BTF3 (Transcription factor BTF3), Bos taurus

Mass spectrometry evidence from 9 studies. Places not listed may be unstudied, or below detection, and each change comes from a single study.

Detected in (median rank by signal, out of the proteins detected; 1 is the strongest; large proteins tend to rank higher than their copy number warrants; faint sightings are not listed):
• myoblasts — no. 340 of 4800 (1 study)
• rumen epithelium — no. 780 of 3000 (1 study)
• testis — no. 1000 of 4400 (1 study)
• endometrial epithelial cells — no. 690 of 1700 (1 study)
• corpus luteum — no. 730 of 1700 (1 study)
• MDBK cells — no. 1000 of 3100 (1 study)
• MDBK cells (Bos taurus with Caprine alphaherpesvirus 1) — no. 1100 of 3100 (1 study)
• blastocyst — no. 990 of 2300 (1 study)
• kidney — no. 2300 of 5200 (1 study)
• anterior pituitary — no. 2400 of 3800 (1 study)

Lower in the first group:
• primary bovine myoblast lines derived from skeletal muscle and expanded in culture | conventional differentiation medium vs undifferentiated myoblasts in myoblast medium | 2.6-fold (n=2)